**Polar metabolites in human SEM B-cell acute lymphoblastic leukemia cells under vehicle treatment**

SEM is a human B-cell precursor acute lymphoblastic leukemia cell line carrying an MLL rearrangement. These cells were grown in RPMI-1640 with fetal bovine serum and given only vehicle, serving as the untreated reference in a study of copper chelation and antimetabolite drugs. A targeted panel of polar metabolites was measured by HILIC LC-MS in cell extracts.

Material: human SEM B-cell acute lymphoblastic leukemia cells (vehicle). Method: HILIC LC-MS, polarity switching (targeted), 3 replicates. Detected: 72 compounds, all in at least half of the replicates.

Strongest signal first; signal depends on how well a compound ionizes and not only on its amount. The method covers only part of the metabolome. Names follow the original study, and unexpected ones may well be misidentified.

• Phosphocholine
• Glutamine
• Glycerophosphocholine
• Proline
• Arginine
• Glutamic acid
• Asparagine
• Glutathione
• Isoleucine
• ATP
• Adenine
• myo-Inositol
• Histidine
• NAD+
• Methionine sulfoxide
• S-Adenosylmethionine
• Tyrosine
• Citric acid
• Palmitic acid
• Serine
• Aspartic acid
• Carnitine
• UDP-GlcNAc
• 2-Oxobutyric acid
• 3-Ureidopropionic acid
• Succinic acid
• UDP-hexose
• UTP
• Pyridoxine
• ADP
• Nicotinamide
• CAR 4:0
• CAR 2:0
• Lysine
• GABA
• CTP
• Alanine
• Guanine
• GTP
• Fumaric acid
• Ornithine
• Glycerol 3-phosphate
• N-Acetylserine
• Glycine
• N-Acetylglutamic acid
• NADH
• N-Acetylglutamine
• UDP
• Argininosuccinic acid
• beta-Alanine
• 5'-Methylthioadenosine
• Quinolinic acid
• AMP
• GDP
• Acetyl-CoA
• Cystathionine
• NADPH
• Glutathione disulfide
• CDP
• 3-Phosphoglyceric acid
• Fructose 1,6-bisphosphate
• NADP+
• Ribose 5-phosphate
• Sedoheptulose 7-phosphate
• UMP
• Hexose phosphate
• GMP
• Saccharopine
• Phosphoenolpyruvic acid
• Glucose 6-phosphate
• Phosphoethanolamine
• CMP

Phosphocholine and glycerophosphocholine, intermediates of phosphatidylcholine turnover, rank near the top alongside glutamine, proline, arginine and glutamate. Peak areas of different metabolites depend on how well each ionizes, so the order reflects detectability as well as abundance.